Title: Trypanosoma cruzi TCDM_03499 – Defective in cullin neddylation protein [V5DK31]

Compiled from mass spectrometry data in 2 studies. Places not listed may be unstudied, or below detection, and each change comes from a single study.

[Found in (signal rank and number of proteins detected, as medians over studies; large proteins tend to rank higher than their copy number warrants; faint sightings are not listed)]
cultured cells (Trypanosoma cruzi with Rattus norvegicus); no. 1300 of 3100 (1 study)
cultured cells; no. 2300 of 3400 (2 studies, 2200 to 2500)

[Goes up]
amastigotes vs epimastigotes, in Trypanosoma cruzi Sylvio X10 amastigotes purified from infected H9-C2 cardiomyocyte cultures vs Trypanosoma cruzi Sylvio X10 epimastigotes from axenic culture: 2.8-fold (n=4)